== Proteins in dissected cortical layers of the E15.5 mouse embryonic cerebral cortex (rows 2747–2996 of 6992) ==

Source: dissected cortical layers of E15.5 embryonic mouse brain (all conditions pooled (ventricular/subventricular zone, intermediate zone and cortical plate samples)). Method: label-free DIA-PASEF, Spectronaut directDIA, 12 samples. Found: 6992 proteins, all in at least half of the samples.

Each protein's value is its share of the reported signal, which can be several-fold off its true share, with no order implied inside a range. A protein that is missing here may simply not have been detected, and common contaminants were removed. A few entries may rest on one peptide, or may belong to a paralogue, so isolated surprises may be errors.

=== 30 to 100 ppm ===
- Aaas [P58742]
- Abhd16a [Q9Z1Q2]
- Ada [P03958]
- Adpgk [Q8VDL4]
- Ahsp [Q9CY02]
- Aida [Q8C4Q6]
- Ak4 [Q9WUR9]
- Akap9 [E9QQ10]
- Aldh1b1 [Q9CZS1]
- Arfgap1 [Q9EPJ9]
- Arhgef12 [Q8R4H2]
- Arl6ip4 [Q9JM93]
- Armc6 [Q8BNU0]
- Armc8 [G3X920]
- Atg7 [Q9D906]
- Atl3 [Q91YH5]
- B3glct [Q8BHT6]
- Babam1 [Q3UI43]
- Babam2 [Q8K3W0]
- Bcap31 [Q61335]
- Bckdhb [Q6P3A8]
- Bcl9 [Q9D219]
- Bloc1s2 [Q9CWG9]
- Ca14 [Q9WVT6]
- Cadm2 [Q8BLQ9]
- Camsap3 [Q80VC9]
- Casp6 [O08738]
- Ccdc127 [Q3TC33]
- Ccdc22 [Q9JIG7]
- Ccdc93 [Q7TQK5]
- Cdc34 [Q8CFI2]
- Cdipt [Q8VDP6]
- Cds2 [Q99L43]
- Champ1 [Q8K327]
- Chchd6 [Q91VN4]
- Chn1 [Q91V57]
- Chtop [Q9CY57]
- Cnot7 [Q60809]
- Cog3 [E9QL65]
- Crabp2 [P22935]
- Creb1 [Q01147]
- Crtc1 [Q68ED7]
- Cryz [P47199]
- Cryzl1 [Q921W4]
- Dab2ip [Q3UHC7]
- Dcaf1 [Q80TR8]
- Dcaf8 [Q8N7N5]
- Dctn5 [Q9QZB9]
- Dcun1d5 [Q9CXV9]
- Ddx19b [Q8R3C7]
- Diaph1 [O08808]
- Dkc1 [Q9ESX5]
- Dnajc11 [Q5U458]
- Dnajc13 [G3X922]
- Dst [S4R1P5]
- Dync1i1 [O88485]
- Eea1 [Q8BL66]
- Epha7 [Q61772]
- Evl [P70429]
- Exoc6b [A6H5Z3]
- Exog [Q8C163]
- Exosc3 [Q7TQK4]
- Exosc8 [Q9D753]
- Fam107b [Q3TGF2]
- Fam110b [Q8C739]
- Far1 [Q922J9]
- Fat4 [Q2PZL6]
- Fhip2a [Q8CDM8]
- Fip1l1 [Q9D824]
- Fnta [Q61239]
- Fry [E9Q8I9]
- Gab1 [Q9QYY0]
- Gabpa [Q00422]
- Gak [Q99KY4]
- Gatad2a [Q8CHY6]
- Gbf1 [Q6DFZ1]
- Gcsh [Q91WK5]
- Gdap1 [O88741]
- Gfod2 [Q9CYH5]
- Ggps1 [Q9WTN0]
- Ghitm [Q91VC9]
- Gns [Q8BFR4]
- Golph3 [Q9CRA5]
- Gpaa1 [Q9WTK3]
- Gria2 [P23819]
- Gsk3a [Q2NL51]
- Gss [P51855]
- Gstm1 [P10649]
- Gtf2a1 [Q99PM3]
- Gtf2a2 [Q80ZM7]
- Gtf3c3 [Q3TMP1]
- Hat1 [Q8BY71]
- Hgh1 [Q8C3I8]
- Hip1r [Q9JKY5]
- Homer1 [Q9Z2Y3]
- Hs2st1 [Q8R3H7]
- Iglon5 [Q8HW98]
- Ints10 [Q8K2A7]
- Ints2 [Q80UK8]
- Ipo11 [Q8K2V6]
- Itpr1 [P11881]
- Katnal1 [Q8K0T4]
- Katnb1 [Q8BG40]
- Khdrbs2 [Q9WU01]
- Kin [Q8K339]
- Klhl20 [Q8VCK5]
- Larp4 [Q8BWW4]
- Lss [Q8BLN5]
- Mad1l1 [Q9WTX8]
- Mark2 [Q05512]
- Med11 [Q9D8C6]
- Metap1 [Q8BP48]
- Mettl16 [Q9CQG2]
- Mia3 [A0A0R4J2D3]
- Mmgt1 [Q8K273]
- Mmut [P16332]
- Mrpl13 [Q9D1P0]
- Mrpl21 [Q9D1N9]
- Mrpl38 [Q8K2M0]
- Mrpl47 [Q8K2Y7]
- Mrpl49 [Q9CQ40]
- Mrps22 [Q9CXW2]
- Mrps27 [Q8BK72]
- Mturn [Q8CGA4]
- Mvb12b [Q6KAU4]
- Naa25 [Q8BWZ3]
- Naa38 [Q9D2U5]
- Nagk [Q9QZ08]
- Ncald [Q91X97]
- Ncaph [Q8C156]
- Ndufa1 [O35683]
- Ndufaf1 [Q9CWX2]
- Ndufaf3 [Q9JKL4]
- Nek9 [Q8K1R7]
- Nelfa [Q8BG30]
- Nelfcd [Q922L6]
- Nfyb [P63139]
- Nop2 [E9QN31]
- Nptn [P97300]
- Numbl [O08919]
- Nup188 [Q6ZQH8]
- Ormdl2 [Q9CQZ0]
- Osbp [Q3B7Z2]
- Pacsin2 [Q9WVE8]
- Palld [Q9ET54]
- Pam16 [Q9CQV1]
- Parn [Q8VDG3]
- Pbk [Q9JJ78]
- Pbx1 [P41778]
- Pcif1 [P59114]
- Pde6d [O55057]
- Pgm1 [Q9D0F9]
- Phactr4 [Q501J7]
- Plin3 [Q9DBG5]
- Pls3 [B1AX58]
- Pmvk [Q9D1G2]
- Polr2f [P61219]
- Polr2j [O08740]
- Polr2m [A0A3B2WBC6]
- Ppa2 [Q91VM9]
- Ppm1e [Q80TL0]
- Ppox [P51175]
- Ppp1r10 [Q80W00]
- Ppp1r9b [Q6R891]
- Prcc [Q9EQC8]
- Psmg2 [Q9EST4]
- Ptpn2 [Q06180]
- Ptprd [Q64487]
- Ptrh2 [Q8R2Y8]
- Pygo2 [Q80V76]
- Rab4a [P56371]
- Rab4b [Q91ZR1]
- Rab9a [Q9R0M6]
- Rbbp5 [Q8BX09]
- Rbmxl1 [Q91VM5]
- Rbpj [P31266]
- Rmdn3 [Q3UJU9]
- Rnf220 [Q6PDX6]
- Rpp30 [O88796]
- Rps6kb1 [Q8BSK8]
- Rraga [Q80X95]
- Rtf1 [A2AQ19]
- Scamp5 [Q9JKD3]
- Sec24a [Q3U2P1]
- Sec62 [Q8BU14]
- Sec63 [Q8VHE0]
- Selenot [P62342]
- Serf2 [P84102]
- Sf3b5 [Q923D4]
- Sh3glb1 [Q9JK48]
- Skic8 [Q9ERF3]
- Skt [A2AQ25]
- Slc16a1 [P53986]
- Slc1a3 [P56564]
- Slc25a10 [Q9QZD8]
- Slc4a10 [Q5DTL9]
- Smndc1 [Q8BGT7]
- Sorbs1 [A0A286YCI8]
- Spcs3 [Q6ZWQ7]
- Specc1 [Q5SXY1]
- Srp14 [P16254]
- Srp72 [F8VQC1]
- Srpk2 [A0A0R4J124]
- Srsf9 [Q9D0B0]
- Stmn3 [O70166]
- Strn [O55106]
- Sugp1 [Q8CH02]
- Sun2 [Q8BJS4]
- Supv3l1 [Q80YD1]
- Svop [Q8BFT9]
- Syngr3 [Q8R191]
- Tacc2 [Q9JJG0]
- Taf15 [Q8BQ46]
- Tbce [Q8CIV8]
- Tbrg4 [Q91YM4]
- Tdp1 [B8JJC1]
- Tfrc [Q62351]
- Thoc3 [Q8VE80]
- Thtpa [Q8JZL3]
- Thyn1 [Q91YJ3]
- Tigar [Q8BZA9]
- Timm8a1 [Q9WVA2]
- Tmed7 [D3YZZ5]
- Tmem14c [Q9CQN6]
- Tmem263 [Q9DAM7]
- Tmem68 [Q9D850]
- Tmem70 [Q921N7]
- Tmsb15b1 [A2AF33]
- Tpmt [O55060]
- Triqk [B2B9E1]
- Ttc28 [Q80XJ3]
- Ttl [P38585]
- Tubgcp3 [P58854]
- Tusc3 [Q8BTV1]
- Ube2a [Q9Z255]
- Ube2c [Q9D1C1]
- Ube2z [Q3UE37]
- Ubl7 [Q91W67]
- Ufl1 [Q8CCJ3]
- Usp15 [Q8R5H1]
- Usp24 [B1AY13]
- Usp9y [F8VPU6]
- Vash1 [Q8C1W1]
- Vasp [P70460]
- Vkorc1l1 [Q6TEK5]
- Vps36 [Q91XD6]
- Vps37b [Q8R0J7]
- Vps53 [Q8CCB4]
- Wdr6 [Q99ME2]
- Znf706 [Q9D115]